apt Adenine phosphoribosyltransferase in Bacteroides thetaiotaomicron

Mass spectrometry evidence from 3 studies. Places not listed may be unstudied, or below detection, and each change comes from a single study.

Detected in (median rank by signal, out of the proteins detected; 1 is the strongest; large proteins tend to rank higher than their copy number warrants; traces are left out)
  cultured cells (Bacteroides thetaiotaomicron with Agathobacter rectalis) [no. 420 of 2000 (1 study)]
  cultured cells [no. 730 of 2000 (3 studies, 400 to 1100)]

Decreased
  rokA (glucokinase) deletion vs wild type [whole cells of Bacteroides thetaiotaomicron VPI-5482]: 1.6-fold (n=5)
  rokA deletion in ppGpp0 background vs ppGpp0 alone [whole cells of Bacteroides thetaiotaomicron VPI-5482]: 1.6-fold (n=6)